Title: Sapcd2 (Suppressor APC domain-containing protein 2), Mus musculus

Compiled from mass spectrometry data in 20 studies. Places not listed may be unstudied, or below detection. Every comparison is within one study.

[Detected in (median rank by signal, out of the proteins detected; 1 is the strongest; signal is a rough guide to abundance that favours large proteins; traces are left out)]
• embryonic stem cells	#3300 of 7200 (2 studies, 1900 to 4700)
• spinal cord stem cell cultures	#3500 of 7700 (1 study)
• posterior presomitic mesoderm	#3700 of 7400 (1 study)
• embryonic fibroblasts	#3900 of 7700 (3 studies, 3800 to 5200)
• mini-oocytes	#3600 of 6000 (1 study)
• ML-1 cells	#3900 of 7000 (1 study)
• anterior presomitic mesoderm	#4300 of 7500 (1 study)
• E0771 cells	#4000 of 6000 (1 study)
• hematopoietic progenitor cells	#4200 of 6600 (1 study)
• somites	#4700 of 7500 (1 study)

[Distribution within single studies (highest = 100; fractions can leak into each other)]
• morula 100, 4-cell embryo 55, 8-cell embryo 51, late 2-cell embryo 36, down to blastocyst 14
• posterior presomitic mesoderm 100, anterior presomitic mesoderm 61, somites 46

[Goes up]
• activated OT-1 CD8 T cells expanded in culture from mouse lymph nodes, fixed and sorted by cell cycle phase | G2 and M phase vs late G1 phase | 1.5x (n=3)
• CD8+ T cells from wild-type mice | CD3/CD28 stimulation for 48 h vs not stimulated, Foxk1 knockout | quantified only in KO 48 h (n=4)
• mouse embryonic stem cells (E14TG2a) differentiated towards epiblast-like cells | 72 h of epiblast-like cell induction vs untreated | 2.6x (n=4)
• mouse oocytes and preimplantation embryos | late 2-cell embryo vs late 1-cell embryo | quantified only in late 2-cell (n=3)

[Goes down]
• mouse Ba/F3 cells expressing FLT3-ITD with the insertion in the juxtamembrane domain | quizartinib (24 h) vs untreated | 2.4x (n=4)
• mouse Ba/F3 cells expressing FLT3-ITD with the insertion in the tyrosine kinase domain | quizartinib (24 h) vs untreated | 1.8x (n=4)
• subcellular fractions of mouse Ba/F3 cells expressing FLT3-ITD in the juxtamembrane domain | midostaurin (100 nM, 24 h) vs untreated | 1.9x (n=3)
• cytoplasmic fraction of bone marrow cells from INR leukemic mice co-cultured with bone marrow endothelial cells | Compound 27 Elovl1 inhibitor (5 days) vs vehicle | 1.5x (n=3)
• membrane fraction of bone marrow cells from INR leukemic mice co-cultured with bone marrow endothelial cells | Compound 27 Elovl1 inhibitor (7 days) vs vehicle | quantified only in 7 d vehicle (n=3)
• mouse EPP2 pancreatic cancer cells with doxycycline-induced Cas9 | Elp3 knockout vs control, both DMSO | 1.6x (n=5)
• mouse EPP2 pancreatic cancer cells with doxycycline-induced Cas9 | Ctu1 knockout vs control, both with 50 nM rapamycin | 2.8x (n=5)
• mouse EPP2 pancreatic cancer cells with doxycycline-induced Cas9 | Elp3 knockout vs control, both with 50 nM rapamycin | 3.5x (n=5)
• mouse EPP2 pancreatic cancer cells with doxycycline-induced Cas9 | 50 nM rapamycin (40 h) vs DMSO in Ctu1 knockout cells | 2.6x (n=5)
• mouse EPP2 pancreatic cancer cells with doxycycline-induced Cas9 | 50 nM rapamycin (40 h) vs DMSO in Elp3 knockout cells | 2.6x (n=5)

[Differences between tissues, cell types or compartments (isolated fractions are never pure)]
• mouse neural stem cells | nucleus vs whole cell input | 1.5x higher (n=4)
• mouse neural stem cells | nucleus vs cytosol | 1.7x higher (n=4)